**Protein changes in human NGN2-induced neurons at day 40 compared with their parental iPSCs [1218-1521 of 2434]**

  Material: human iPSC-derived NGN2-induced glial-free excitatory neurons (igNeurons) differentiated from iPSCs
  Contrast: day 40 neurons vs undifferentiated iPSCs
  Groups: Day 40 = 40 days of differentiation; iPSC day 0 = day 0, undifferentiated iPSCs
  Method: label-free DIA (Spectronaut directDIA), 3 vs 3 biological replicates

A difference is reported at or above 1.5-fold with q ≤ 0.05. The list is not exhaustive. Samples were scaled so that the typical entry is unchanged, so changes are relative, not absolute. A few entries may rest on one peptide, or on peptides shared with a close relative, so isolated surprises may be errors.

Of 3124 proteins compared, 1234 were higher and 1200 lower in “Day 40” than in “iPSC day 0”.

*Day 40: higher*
PIP4P1 (Type 1 phosphatidylinositol 4,5-bisphosphate 4-phosphatase) [Q86T03]: 4.6-fold, 3/3 agree; NUDCD3 (NudC domain-containing protein 3) [Q8IVD9]: 4.6-fold, 3/3 agree; NDUFA9 (NADH dehydrogenase [ubiquinone] 1 alpha subcomplex subunit 9, mitochondrial) [Q16795]: 4.6-fold, 3/3 agree; ARHGEF12 (Rho guanine nucleotide exchange factor 12) [Q9NZN5]: 4.6-fold, 3/3 agree; APLP2 (Amyloid beta precursor like protein 2) [Q06481]: 4.5-fold, 3/3 agree; ACP2 (Lysosomal acid phosphatase) [P11117]: 4.5-fold, 3/3 agree; RALA (Ras-related protein Ral-A) [P11233]: 4.5-fold, 3/3 agree; ACTR10 (Actin-related protein 10) [Q9NZ32]: 4.5-fold, 3/3 agree; LGALSL (Galectin-related protein) [Q3ZCW2]: 4.5-fold, 3/3 agree; PTPN1 (Tyrosine-protein phosphatase non-receptor type 1) [P18031]: 4.5-fold, 3/3 agree; DYNC1LI2 (Cytoplasmic dynein 1 light intermediate chain 2) [O43237]: 4.5-fold, 3/3 agree; DCTN5 (Dynactin subunit 5) [Q9BTE1]: 4.5-fold, 3/3 agree; ABR (Active breakpoint cluster region-related protein) [Q12979]: 4.5-fold, 3/3 agree; PPP3R1 (Calcineurin subunit B type 1) [P63098]: 4.5-fold, 3/3 agree; PCMT1 (Protein-L-isoaspartate(D-aspartate) O-methyltransferase) [P22061]: 4.5-fold, 3/3 agree; NIPSNAP2 (Protein NipSnap homolog 2) [O75323]: 4.4-fold, 3/3 agree; GABRB3 (Gamma-aminobutyric acid receptor subunit beta-3) [P28472]: 4.4-fold, 3/3 agree; ATP5MG (ATP synthase F(0) complex subunit g, mitochondrial) [O75964]: 4.4-fold, 3/3 agree; GGH (Gamma-glutamyl hydrolase) [Q92820]: 4.4-fold, 3/3 agree; QDPR (Dihydropteridine reductase) [P09417]: 4.3-fold, 3/3 agree; DLG3 (Disks large homolog 3) [Q92796]: 4.3-fold, 3/3 agree; DLGAP4 (Disks large-associated protein 4) [Q9Y2H0]: 4.3-fold, 3/3 agree; SH3BGRL3 (SH3 domain-binding glutamic acid-rich-like protein 3) [Q9H299]: 4.3-fold, 3/3 agree; PRKRA (Interferon-inducible double-stranded RNA-dependent protein kinase activator A) [O75569]: 4.3-fold, 3/3 agree; VPS29 (Vacuolar protein sorting-associated protein 29) [Q9UBQ0]: 4.3-fold, 3/3 agree; FAR2 (Fatty acyl-CoA reductase 2) [Q96K12]: 4.2-fold, 3/3 agree.
NDUFS8 (NADH dehydrogenase [ubiquinone] iron-sulfur protein 8, mitochondrial) [O00217]: 4.2-fold, 3/3 agree; APOO (MICOS complex subunit MIC26) [Q9BUR5]: 4.2-fold, 3/3 agree; CEP41 (Centrosomal protein of 41 kDa) [Q9BYV8]: 4.2-fold, 3/3 agree; PRDX5 (Peroxiredoxin-5, mitochondrial) [P30044]: 4.2-fold, 3/3 agree; PANX1 (Pannexin-1) [Q96RD7]: 4.2-fold, 3/3 agree; DTD1 (D-aminoacyl-tRNA deacylase 1) [Q8TEA8]: 4.2-fold, 3/3 agree; ERO1A (ERO1-like protein alpha) [Q96HE7]: 4.2-fold, 3/3 agree; ARHGAP21 (Rho GTPase-activating protein 21) [Q5T5U3]: 4.2-fold, 3/3 agree; DLD (Dihydrolipoyl dehydrogenase, mitochondrial) [P09622]: 4.2-fold, 3/3 agree; VPS35 (Vacuolar protein sorting-associated protein 35) [Q96QK1]: 4.1-fold, 3/3 agree; LNPK (Endoplasmic reticulum junction formation protein lunapark) [Q9C0E8]: 4.1-fold, 3/3 agree; PLA2G15 (Lysosomal phospholipase A and acyltransferase) [Q8NCC3]: 4.1-fold, 3/3 agree; PDPK1 (3-phosphoinositide-dependent protein kinase 1) [O15530]: 4.1-fold, 3/3 agree; EXOG (Nuclease EXOG, mitochondrial) [Q9Y2C4]: 4.1-fold, 3/3 agree; TRAPPC6B (Trafficking protein particle complex subunit 6B) [Q86SZ2]: 4.1-fold, 3/3 agree; PLBD2 (Putative phospholipase B-like 2) [Q8NHP8]: 4.1-fold, 3/3 agree; NDUFS1 (NADH-ubiquinone oxidoreductase 75 kDa subunit, mitochondrial) [P28331]: 4-fold, 3/3 agree; TMEM132A (Transmembrane protein 132A) [Q24JP5]: 4-fold, 3/3 agree; HDAC6 (Protein deacetylase HDAC6) [Q9UBN7]: 4-fold, 3/3 agree; ATP5F1B (ATP synthase F(1) complex subunit beta, mitochondrial) [P06576]: 4-fold, 3/3 agree; ANK3 (Ankyrin-3) [Q12955]: 4-fold, 3/3 agree; BAIAP2 (BAR/IMD domain-containing adapter protein 2) [Q9UQB8]: 4-fold, 3/3 agree; NDUFB8 (NADH dehydrogenase [ubiquinone] 1 beta subcomplex subunit 8, mitochondrial) [O95169]: 4-fold, 3/3 agree; DCTN3 (Dynactin subunit 3) [O75935]: 4-fold, 3/3 agree; DNM1L (Dynamin-1-like protein) [O00429]: 4-fold, 3/3 agree; PPM1A (Protein phosphatase 1A) [P35813]: 4-fold, 3/3 agree.
THY1 (Thy-1 membrane glycoprotein) [P04216]: 4-fold, 3/3 agree; CMAS (N-acylneuraminate cytidylyltransferase) [Q8NFW8]: 3.9-fold, 3/3 agree; NDUFA10 (NADH dehydrogenase [ubiquinone] 1 alpha subcomplex subunit 10, mitochondrial) [O95299]: 3.9-fold, 3/3 agree; NDUFB4 (NADH dehydrogenase [ubiquinone] 1 beta subcomplex subunit 4) [O95168]: 3.9-fold, 3/3 agree; PANK4 (4'-phosphopantetheine phosphatase) [Q9NVE7]: 3.9-fold, 3/3 agree; BLVRA (Biliverdin reductase A) [P53004]: 3.9-fold, 3/3 agree; RABGAP1 (Rab GTPase-activating protein 1) [Q9Y3P9]: 3.9-fold, 3/3 agree; NDUFS2 (NADH dehydrogenase [ubiquinone] iron-sulfur protein 2, mitochondrial) [O75306]: 3.9-fold, 3/3 agree; RAC3 (Ras-related C3 botulinum toxin substrate 3) [P60763]: 3.9-fold, 3/3 agree; DCTN2 (Dynactin subunit 2) [Q13561]: 3.9-fold, 3/3 agree; GAA (Lysosomal alpha-glucosidase) [P10253]: 3.9-fold, 3/3 agree; NDUFB9 (NADH dehydrogenase [ubiquinone] 1 beta subcomplex subunit 9) [Q9Y6M9]: 3.9-fold, 3/3 agree; RAC1 (Ras-related C3 botulinum toxin substrate 1) [P63000]: 3.9-fold, 3/3 agree; DHRS7 (Dehydrogenase/reductase SDR family member 7) [Q9Y394]: 3.9-fold, 3/3 agree; DMXL2 (DmX-like protein 2) [Q8TDJ6]: 3.9-fold, 3/3 agree; NDUFV1 (NADH dehydrogenase [ubiquinone] flavoprotein 1, mitochondrial) [P49821]: 3.9-fold, 3/3 agree; FAM241B (Protein FAM241B) [Q96D05]: 3.9-fold, 3/3 agree; ATCAY (Caytaxin) [Q86WG3]: 3.9-fold, 3/3 agree; MAP2K4 (Dual specificity mitogen-activated protein kinase kinase 4) [P45985]: 3.8-fold, 3/3 agree; CLASP1 (CLIP-associating protein 1) [Q7Z460]: 3.8-fold, 3/3 agree; DIP2B (Disco-interacting protein 2 homolog B) [Q9P265]: 3.8-fold, 3/3 agree; PPCS (Phosphopantothenate--cysteine ligase) [Q9HAB8]: 3.8-fold, 3/3 agree; FH (Fumarate hydratase, mitochondrial) [P07954]: 3.8-fold, 3/3 agree; PFKP (ATP-dependent 6-phosphofructokinase, platelet type) [Q01813]: 3.8-fold, 3/3 agree; SLC25A3 (Solute carrier family 25 member 3) [Q00325]: 3.8-fold, 3/3 agree; LGALS3BP (Galectin-3-binding protein) [Q08380]: 3.8-fold, 3/3 agree.
ME1 (NADP-dependent malic enzyme) [P48163]: 3.8-fold, 3/3 agree; CNP (2',3'-cyclic-nucleotide 3'-phosphodiesterase) [P09543]: 3.7-fold, 3/3 agree; ATP6V1G1 (V-type proton ATPase subunit G 1) [O75348]: 3.7-fold, 3/3 agree; RGS10 (Regulator of G-protein signaling 10) [O43665]: 3.7-fold, 3/3 agree; CAMK1D (Calcium/calmodulin-dependent protein kinase type 1D) [Q8IU85]: 3.7-fold, 3/3 agree; INPP4A (Inositol polyphosphate-4-phosphatase type I A) [Q96PE3]: 3.7-fold, 3/3 agree; GPRASP2 (G-protein coupled receptor-associated sorting protein 2) [Q96D09]: 3.7-fold, 3/3 agree; BCAT2 (Branched-chain-amino-acid aminotransferase, mitochondrial) [O15382]: 3.7-fold, 3/3 agree; ATP5F1C (ATP synthase F(1) complex subunit gamma, mitochondrial) [P36542]: 3.7-fold, 3/3 agree; VPS45 (Vacuolar protein sorting-associated protein 45) [Q9NRW7]: 3.7-fold, 3/3 agree; AGPAT1 (1-acyl-sn-glycerol-3-phosphate acyltransferase alpha) [Q99943]: 3.7-fold, 3/3 agree; DMTN (Dematin) [Q08495]: 3.7-fold, 3/3 agree; KIF2A (Kinesin-like protein KIF2A) [O00139]: 3.7-fold, 3/3 agree; AGTPBP1 (Cytosolic carboxypeptidase 1) [Q9UPW5]: 3.7-fold, 3/3 agree; PNPLA4 (Patatin-like phospholipase domain-containing protein 4) [P41247]: 3.7-fold, 3/3 agree; RAB6A (Ras-related protein Rab-6A) [P20340]: 3.7-fold, 3/3 agree; RAB14 (Ras-related protein Rab-14) [P61106]: 3.7-fold, 3/3 agree; NIT2 (Omega-amidase NIT2) [Q9NQR4]: 3.7-fold, 3/3 agree; CAMSAP1 (Calmodulin-regulated spectrin-associated protein 1) [Q5T5Y3]: 3.7-fold, 3/3 agree; MAP7D1 (MAP7 domain-containing protein 1) [Q3KQU3]: 3.7-fold, 3/3 agree; ATP5F1D (ATP synthase F(1) complex subunit delta, mitochondrial) [P30049]: 3.7-fold, 3/3 agree; UBQLN2 (Ubiquilin-2) [Q9UHD9]: 3.6-fold, 3/3 agree; UCHL1 (Ubiquitin carboxyl-terminal hydrolase isozyme L1) [P09936]: 3.6-fold, 3/3 agree; RHOT2 (Mitochondrial Rho GTPase 2) [Q8IXI1]: 3.6-fold, 3/3 agree; GRHPR (Glyoxylate reductase/hydroxypyruvate reductase) [Q9UBQ7]: 3.6-fold, 3/3 agree; EEA1 (Early endosome antigen 1) [Q15075]: 3.6-fold, 3/3 agree.
PDXK (Pyridoxal kinase) [O00764]: 3.6-fold, 3/3 agree; REEP5 (Receptor expression-enhancing protein 5) [Q00765]: 3.6-fold, 3/3 agree; MDH2 (Malate dehydrogenase, mitochondrial) [P40926]: 3.6-fold, 3/3 agree; PPOX (Protoporphyrinogen oxidase) [P50336]: 3.6-fold, 3/3 agree; VDAC2 (Non-selective voltage-gated ion channel VDAC2) [P45880]: 3.6-fold, 3/3 agree; PCYOX1 (Prenylcysteine oxidase 1) [Q9UHG3]: 3.6-fold, 3/3 agree; NDUFB7 (NADH dehydrogenase [ubiquinone] 1 beta subcomplex subunit 7) [P17568]: 3.6-fold, 3/3 agree; UQCRC2 (Cytochrome b-c1 complex subunit 2, mitochondrial) [P22695]: 3.6-fold, 3/3 agree; NCK2 (Cytoplasmic protein NCK2) [O43639]: 3.6-fold, 3/3 agree; ASRGL1 (Isoaspartyl peptidase/L-asparaginase) [Q7L266]: 3.6-fold, 3/3 agree; CAPN5 (Calpain-5) [O15484]: 3.6-fold, 3/3 agree; EHD1 (EH domain-containing protein 1) [Q9H4M9]: 3.6-fold, 3/3 agree; ACOT9 (Acyl-coenzyme A thioesterase 9, mitochondrial) [Q9Y305]: 3.6-fold, 3/3 agree; MARCHF5 (E3 ubiquitin-protein ligase MARCHF5) [Q9NX47]: 3.6-fold, 3/3 agree; H4C1 (Histone H4) [P62805]: 3.6-fold, 3/3 agree; NDUFS5 (NADH dehydrogenase [ubiquinone] iron-sulfur protein 5) [O43920]: 3.6-fold, 3/3 agree; GATD1 (Glutamine amidotransferase-like class 1 domain-containing protein 1) [Q8NB37]: 3.6-fold, 3/3 agree; ABI2 (Abl interactor 2) [Q9NYB9]: 3.5-fold, 3/3 agree; ETFB (Electron transfer flavoprotein subunit beta) [P38117]: 3.5-fold, 3/3 agree; AP3S1 (AP-3 complex subunit sigma-1) [Q92572]: 3.5-fold, 3/3 agree; LANCL1 (Glutathione S-transferase LANCL1) [O43813]: 3.5-fold, 3/3 agree; ARPC1A (Actin-related protein 2/3 complex subunit 1A) [Q92747]: 3.5-fold, 3/3 agree; SPTBN1 (Spectrin beta chain, non-erythrocytic 1) [Q01082]: 3.5-fold, 3/3 agree; FLOT1 (Flotillin-1) [O75955]: 3.5-fold, 3/3 agree; PPP1R18 (Phostensin) [Q6NYC8]: 3.5-fold, 3/3 agree; MFF (Mitochondrial fission factor) [Q9GZY8]: 3.5-fold, 3/3 agree.
DECR1 (2,4-dienoyl-CoA reductase [(3E)-enoyl-CoA-producing], mitochondrial) [Q16698]: 3.5-fold, 3/3 agree; AP2M1 (AP-2 complex subunit mu) [Q96CW1]: 3.5-fold, 3/3 agree; SEL1L (Protein sel-1 homolog 1) [Q9UBV2]: 3.5-fold, 3/3 agree; YWHAQ (14-3-3 protein theta) [P27348]: 3.4-fold, 3/3 agree; DYNC1H1 (Cytoplasmic dynein 1 heavy chain 1) [Q14204]: 3.4-fold, 3/3 agree; CSNK1A1 (Casein kinase I isoform alpha) [P48729]: 3.4-fold, 3/3 agree; PRR36 (Proline-rich protein 36) [Q9H6K5]: 3.4-fold, 3/3 agree; RALGAPA1 (Ral GTPase-activating protein subunit alpha-1) [Q6GYQ0]: 3.4-fold, 3/3 agree; NDUFA5 (NADH dehydrogenase [ubiquinone] 1 alpha subcomplex subunit 5) [Q16718]: 3.4-fold, 3/3 agree; CAPN2 (Calpain-2 catalytic subunit) [P17655]: 3.4-fold, 3/3 agree; CYCS (Cytochrome c) [P99999]: 3.4-fold, 3/3 agree; SNX4 (Sorting nexin-4) [O95219]: 3.4-fold, 3/3 agree; GNAI3 (Guanine nucleotide-binding protein G(i) subunit alpha-3) [P08754]: 3.4-fold, 3/3 agree; ATP5PO (ATP synthase peripheral stalk subunit OSCP, mitochondrial) [P48047]: 3.4-fold, 3/3 agree; UQCRQ (Cytochrome b-c1 complex subunit 8) [O14949]: 3.4-fold, 3/3 agree; NARS2 (Asparaginyl-tRNA synthetase) [Q96I59]: 3.4-fold, 3/3 agree; PICK1 (PRKCA-binding protein) [Q9NRD5]: 3.3-fold, 3/3 agree; TOM1 (Target of Myb1 membrane trafficking protein) [O60784]: 3.3-fold, 3/3 agree; TBCB (Tubulin-folding cofactor B) [Q99426]: 3.3-fold, 3/3 agree; HIP1 (Huntingtin-interacting protein 1) [O00291]: 3.3-fold, 3/3 agree; BCKDHB (2-oxoisovalerate dehydrogenase subunit beta, mitochondrial) [P21953]: 3.3-fold, 3/3 agree; HP1BP3 (Heterochromatin protein 1-binding protein 3) [Q5SSJ5]: 3.3-fold, 3/3 agree.

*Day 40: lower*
NUP54 (Nucleoporin p54) [Q7Z3B4]: 4-fold, 3/3 agree; RANBP1 (Ran-specific GTPase-activating protein) [P43487]: 4-fold, 3/3 agree; XRCC6 (X-ray repair cross-complementing protein 6) [P12956]: 4-fold, 3/3 agree; YTHDF2 (YTH domain-containing family protein 2) [Q9Y5A9]: 4-fold, 3/3 agree; MORF4L1 (Mortality factor 4-like protein 1) [Q9UBU8]: 4-fold, 2/2 agree; PRPF4 (U4/U6 small nuclear ribonucleoprotein Prp4) [O43172]: 4-fold, 3/3 agree; SCRIB (Protein scribble homolog) [Q14160]: 4-fold, 3/3 agree; ECPAS (Proteasome adapter and scaffold protein ECM29) [Q5VYK3]: 4-fold, 3/3 agree.
EIF3M (Eukaryotic translation initiation factor 3 subunit M) [Q7L2H7]: 4-fold, 3/3 agree; SLC39A14 (Metal cation symporter ZIP14) [Q15043]: 3.9-fold, 3/3 agree; EIF4A1 (Eukaryotic initiation factor 4A-I) [P60842]: 3.9-fold, 3/3 agree; EIF3B (Eukaryotic translation initiation factor 3 subunit B) [P55884]: 3.9-fold, 3/3 agree; SEC61B (Protein transport protein Sec61 subunit beta) [P60468]: 3.9-fold, 3/3 agree; ANAPC7 (Anaphase-promoting complex subunit 7) [Q9UJX3]: 3.9-fold, 3/3 agree; TXNDC5 (Thioredoxin domain-containing protein 5) [Q8NBS9]: 3.9-fold, 3/3 agree; RPL30 (Large ribosomal subunit protein eL30) [P62888]: 3.9-fold, 3/3 agree.
EPCAM (Epithelial cell adhesion molecule) [P16422]: 3.9-fold, 3/3 agree; KDM3B (Lysine-specific demethylase 3B) [Q7LBC6]: 3.9-fold, 3/3 agree; HDGF (Hepatoma-derived growth factor) [P51858]: 3.9-fold, 3/3 agree; WBP11 (WW domain-binding protein 11) [Q9Y2W2]: 3.9-fold, 3/3 agree; AHCY (Adenosylhomocysteinase) [P23526]: 3.9-fold, 3/3 agree; EIF3D (Eukaryotic translation initiation factor 3 subunit D) [O15371]: 3.9-fold, 3/3 agree; ABCE1 (ATP-binding cassette sub-family E member 1) [P61221]: 3.9-fold, 3/3 agree; CUL4A (Cullin-4A) [Q13619]: 3.9-fold, 2/2 agree.
DNAJC8 (DnaJ homolog subfamily C member 8) [O75937]: 3.9-fold, 2/2 agree; TTI2 (TELO2-interacting protein 2) [Q6NXR4]: 3.8-fold, 3/3 agree; CCDC47 (PAT complex subunit CCDC47) [Q96A33]: 3.8-fold, 3/3 agree; RPRD1A (Regulation of nuclear pre-mRNA domain-containing protein 1A) [Q96P16]: 3.8-fold, 3/3 agree; MPG (DNA-3-methyladenine glycosylase) [P29372]: 3.8-fold, 2/2 agree; MTHFD1L (Monofunctional C1-tetrahydrofolate synthase, mitochondrial) [Q6UB35]: 3.8-fold, 3/3 agree; PXN (Paxillin) [P49023]: 3.8-fold, 3/3 agree; MCM6 (DNA replication licensing factor MCM6) [Q14566]: 3.8-fold, 3/3 agree.
XRCC5 (X-ray repair cross-complementing protein 5) [P13010]: 3.8-fold, 3/3 agree; EIF3G (Eukaryotic translation initiation factor 3 subunit G) [O75821]: 3.8-fold, 3/3 agree; NUP35 (Nucleoporin NUP35) [Q8NFH5]: 3.8-fold, 3/3 agree; APEX1 (DNA repair nuclease/redox regulator APEX1) [P27695]: 3.8-fold, 3/3 agree; RPA2 (Replication protein A 32 kDa subunit) [P15927]: 3.8-fold, 3/3 agree; DAZAP1 (DAZ-associated protein 1) [Q96EP5]: 3.8-fold, 3/3 agree; NT5C3A (Cytosolic 5'-nucleotidase 3A) [Q9H0P0]: 3.8-fold, 3/3 agree; MRM3 (rRNA methyltransferase 3, mitochondrial) [Q9HC36]: 3.7-fold, 3/3 agree.
ARID1A (AT-rich interactive domain-containing protein 1A) [O14497]: 3.7-fold, 3/3 agree; USP10 (Ubiquitin carboxyl-terminal hydrolase 10) [Q14694]: 3.7-fold, 3/3 agree; PNKP (Bifunctional polynucleotide phosphatase/kinase) [Q96T60]: 3.7-fold, 3/3 agree; EIF5B (Eukaryotic translation initiation factor 5B) [O60841]: 3.7-fold, 3/3 agree; CDK9 (Cyclin-dependent kinase 9) [P50750]: 3.7-fold, 3/3 agree; PSME3 (Proteasome activator complex subunit 3) [P61289]: 3.7-fold, 3/3 agree; HNRNPH1 (Heterogeneous nuclear ribonucleoprotein H) [P31943]: 3.7-fold, 3/3 agree; HEXIM1 (Protein HEXIM1) [O94992]: 3.7-fold, 2/2 agree.
UBE4B (Ubiquitin conjugation factor E4 B) [O95155]: 3.7-fold, 3/3 agree; THOC6 (THO complex subunit 6) [Q86W42]: 3.7-fold, 3/3 agree; RPA3 (Replication protein A 14 kDa subunit) [P35244]: 3.7-fold, 3/3 agree; CNOT2 (CCR4-NOT transcription complex subunit 2) [Q9NZN8]: 3.7-fold, 3/3 agree; EIF3K (Eukaryotic translation initiation factor 3 subunit K) [Q9UBQ5]: 3.7-fold, 3/3 agree; MIX23 (Protein MIX23) [Q4VC31]: 3.7-fold, 3/3 agree; ATP6V0A2 (V-type proton ATPase 116 kDa subunit a 2) [Q9Y487]: 3.7-fold, 2/2 agree; RAN (GTP-binding nuclear protein Ran) [P62826]: 3.7-fold, 3/3 agree.
DDX39A (ATP-dependent RNA helicase DDX39A) [O00148]: 3.7-fold, 3/3 agree; RNF20 (E3 ubiquitin-protein ligase BRE1A) [Q5VTR2]: 3.7-fold, 2/2 agree; GART (Trifunctional purine biosynthetic protein adenosine-3) [P22102]: 3.6-fold, 3/3 agree; PROM1 (Prominin-1) [O43490]: 3.6-fold, 2/2 agree; PTRHD1 (Putative peptidyl-tRNA hydrolase PTRHD1) [Q6GMV3]: 3.6-fold, 3/3 agree; FUBP1 (Far upstream element-binding protein 1) [Q96AE4]: 3.6-fold, 3/3 agree; RPLP2 (Large ribosomal subunit protein P2) [P05387]: 3.6-fold, 3/3 agree; HNRNPK (Heterogeneous nuclear ribonucleoprotein K) [P61978]: 3.6-fold, 3/3 agree.
SF3B4 (Splicing factor 3B subunit 4) [Q15427]: 3.6-fold, 3/3 agree; HDAC2 (Histone deacetylase 2) [Q92769]: 3.6-fold, 3/3 agree; EIF3F (Eukaryotic translation initiation factor 3 subunit F) [O00303]: 3.6-fold, 3/3 agree; RPL10 (Large ribosomal subunit protein uL16) [P27635]: 3.6-fold, 3/3 agree; EFTUD2 (116 kDa U5 small nuclear ribonucleoprotein component) [Q15029]: 3.6-fold, 3/3 agree; EIF3L (Eukaryotic translation initiation factor 3 subunit L) [Q9Y262]: 3.6-fold, 3/3 agree; CPSF7 (Cleavage and polyadenylation specificity factor subunit 7) [Q8N684]: 3.6-fold, 3/3 agree; EHD4 (EH domain-containing protein 4) [Q9H223]: 3.6-fold, 3/3 agree.
CMBL (Carboxymethylenebutenolidase homolog) [Q96DG6]: 3.6-fold, 2/2 agree; RPL37A (Large ribosomal subunit protein eL43) [P61513]: 3.6-fold, 3/3 agree; ILF3 (Interleukin enhancer-binding factor 3) [Q12906]: 3.6-fold, 3/3 agree; TOR1AIP1 (Torsin-1A-interacting protein 1) [Q5JTV8]: 3.5-fold, 3/3 agree; CNBP (CCHC-type zinc finger nucleic acid binding protein) [P62633]: 3.5-fold, 3/3 agree; UBA2 (SUMO-activating enzyme subunit 2) [Q9UBT2]: 3.5-fold, 3/3 agree; DNAJC7 (DnaJ homolog subfamily C member 7) [Q99615]: 3.5-fold, 3/3 agree; KPNB1 (Importin subunit beta-1) [Q14974]: 3.5-fold, 3/3 agree.
TTC38 (Tetratricopeptide repeat protein 38) [Q5R3I4]: 3.5-fold, 3/3 agree; PABPC1 (Polyadenylate-binding protein 1) [P11940]: 3.5-fold, 3/3 agree; TBC1D4 (TBC1 domain family member 4) [O60343]: 3.5-fold, 2/2 agree; GLA (Alpha-galactosidase A) [P06280]: 3.5-fold, 2/2 agree; PABPC4 (Polyadenylate-binding protein 4) [Q13310]: 3.5-fold, 3/3 agree; PRRC2C (Protein PRRC2C) [Q9Y520]: 3.5-fold, 3/3 agree; KHSRP (Far upstream element-binding protein 2) [Q92945]: 3.5-fold, 3/3 agree; HNRNPUL1 (Heterogeneous nuclear ribonucleoprotein U-like protein 1) [Q9BUJ2]: 3.5-fold, 3/3 agree.
TPR (Nucleoprotein TPR) [P12270]: 3.5-fold, 3/3 agree; PRPF6 (Pre-mRNA-processing factor 6) [O94906]: 3.5-fold, 3/3 agree; TRMT112 (Multifunctional methyltransferase subunit TRM112-like protein) [Q9UI30]: 3.5-fold, 3/3 agree; RPS16 (Small ribosomal subunit protein uS9) [P62249]: 3.5-fold, 3/3 agree; IGF2BP1 (Insulin-like growth factor 2 mRNA-binding protein 1) [Q9NZI8]: 3.5-fold, 3/3 agree; EIF3H (Eukaryotic translation initiation factor 3 subunit H) [O15372]: 3.4-fold, 3/3 agree; DDX23 (Probable ATP-dependent RNA helicase DDX23) [Q9BUQ8]: 3.4-fold, 3/3 agree; NUP62 (Nuclear pore glycoprotein p62) [P37198]: 3.4-fold, 3/3 agree.
NUP88 (Nuclear pore complex protein Nup88) [Q99567]: 3.4-fold, 3/3 agree; HSPBP1 (Hsp70-binding protein 1) [Q9NZL4]: 3.4-fold, 3/3 agree; EIF4G1 (Eukaryotic translation initiation factor 4 gamma 1) [Q04637]: 3.4-fold, 3/3 agree; EEF2 (Elongation factor 2) [P13639]: 3.4-fold, 3/3 agree; ELP2 (Elongator complex protein 2) [Q6IA86]: 3.4-fold, 2/2 agree; SNRNP70 (U1 small nuclear ribonucleoprotein 70 kDa) [P08621]: 3.4-fold, 3/3 agree; EIF3A (Eukaryotic translation initiation factor 3 subunit A) [Q14152]: 3.4-fold, 3/3 agree; EIF5A (Eukaryotic translation initiation factor 5A-1) [P63241]: 3.4-fold, 3/3 agree.
PIN4 (Peptidyl-prolyl cis-trans isomerase NIMA-interacting 4) [Q9Y237]: 3.4-fold, 3/3 agree; CEMIP2 (Cell surface hyaluronidase CEMIP2) [Q9UHN6]: 3.4-fold, 2/2 agree; CDC5L (Cell division cycle 5-like protein) [Q99459]: 3.4-fold, 3/3 agree; CBX5 (Chromobox protein homolog 5) [P45973]: 3.4-fold, 3/3 agree; HDGFL2 (Hepatoma-derived growth factor-related protein 2) [Q7Z4V5]: 3.4-fold, 3/3 agree; NUP214 (Nuclear pore complex protein Nup214) [P35658]: 3.4-fold, 3/3 agree; TCERG1 (Transcription elongation regulator 1) [O14776]: 3.4-fold, 3/3 agree; SET (Protein SET) [Q01105]: 3.4-fold, 3/3 agree.
SMPD4 (Sphingomyelin phosphodiesterase 4) [Q9NXE4]: 3.4-fold, 3/3 agree; PCBP3 (Poly(rC)-binding protein 3) [P57721]: 3.3-fold, 3/3 agree; SF1 (Splicing factor 1) [Q15637]: 3.3-fold, 3/3 agree; THUMPD3 (tRNA (guanine(6)-N(2))-methyltransferase THUMP3) [Q9BV44]: 3.3-fold, 3/3 agree; HNRNPU (Heterogeneous nuclear ribonucleoprotein U) [Q00839]: 3.3-fold, 3/3 agree; CSTF2 (Cleavage stimulation factor subunit 2) [P33240]: 3.3-fold, 3/3 agree; METAP2 (Methionine aminopeptidase 2) [P50579]: 3.3-fold, 3/3 agree; FAM98A (Protein FAM98A) [Q8NCA5]: 3.3-fold, 3/3 agree.
LSM14B (Protein LSM14 homolog B) [Q9BX40]: 3.3-fold, 3/3 agree; PPM1G (Protein phosphatase 1G) [O15355]: 3.3-fold, 3/3 agree; PTK7 (Inactive tyrosine-protein kinase 7) [Q13308]: 3.3-fold, 3/3 agree; DIAPH1 (Protein diaphanous homolog 1) [O60610]: 3.3-fold, 3/3 agree; RPS3 (Small ribosomal subunit protein uS3) [P23396]: 3.3-fold, 3/3 agree; CLNS1A (Methylosome subunit pICln) [P54105]: 3.3-fold, 3/3 agree; RANGAP1 (Ran GTPase-activating protein 1) [P46060]: 3.3-fold, 3/3 agree; API5 (Apoptosis inhibitor 5) [Q9BZZ5]: 3.3-fold, 3/3 agree.
GRSF1 (G-rich sequence factor 1) [Q12849]: 3.3-fold, 3/3 agree; LEMD3 (Inner nuclear membrane protein Man1) [Q9Y2U8]: 3.3-fold, 3/3 agree; CHD4 (Chromodomain-helicase-DNA-binding protein 4) [Q14839]: 3.3-fold, 3/3 agree; PRKDC (DNA-dependent protein kinase catalytic subunit) [P78527]: 3.3-fold, 3/3 agree; CLDN6 (Claudin-6) [P56747]: 3.2-fold, 3/3 agree; SNU13 (NHP2-like protein 1) [P55769]: 3.2-fold, 3/3 agree; ADSS2 (Adenylosuccinate synthetase isozyme 2) [P30520]: 3.2-fold, 3/3 agree; RPS28 (Small ribosomal subunit protein eS28) [P62857]: 3.2-fold, 3/3 agree.
WDR12 (Ribosome biogenesis protein WDR12) [Q9GZL7]: 3.2-fold, 3/3 agree; PYM1 (Partner of Y14 and mago) [Q9BRP8]: 3.2-fold, 3/3 agree; PPAT (Amidophosphoribosyltransferase) [Q06203]: 3.2-fold, 3/3 agree; THOP1 (Thimet oligopeptidase) [P52888]: 3.2-fold, 3/3 agree; RPS27 (Small ribosomal subunit protein eS27) [P42677]: 3.2-fold, 3/3 agree; SLC44A1 (Choline transporter-like protein 1) [Q8WWI5]: 3.2-fold, 3/3 agree; PTRH2 (Peptidyl-tRNA hydrolase 2, mitochondrial) [Q9Y3E5]: 3.2-fold, 3/3 agree; DNAJB6 (DnaJ homolog subfamily B member 6) [O75190]: 3.2-fold, 3/3 agree.
SSU72 (RNA polymerase II subunit A C-terminal domain phosphatase SSU72) [Q9NP77]: 3.2-fold, 3/3 agree; PRP4K (Serine/threonine-protein kinase PRP4 homolog) [Q13523]: 3.2-fold, 3/3 agree; LPCAT1 (Lysophosphatidylcholine acyltransferase 1) [Q8NF37]: 3.1-fold, 3/3 agree; RBM26 (RNA-binding protein 26) [Q5T8P6]: 3.1-fold, 3/3 agree; QARS1 (Glutamine--tRNA ligase) [P47897]: 3.1-fold, 3/3 agree; SNRPB2 (U2 small nuclear ribonucleoprotein B'') [P08579]: 3.1-fold, 3/3 agree; SYNCRIP (Heterogeneous nuclear ribonucleoprotein Q) [O60506]: 3.1-fold, 3/3 agree; SMC1A (Structural maintenance of chromosomes protein 1A) [Q14683]: 3.1-fold, 3/3 agree.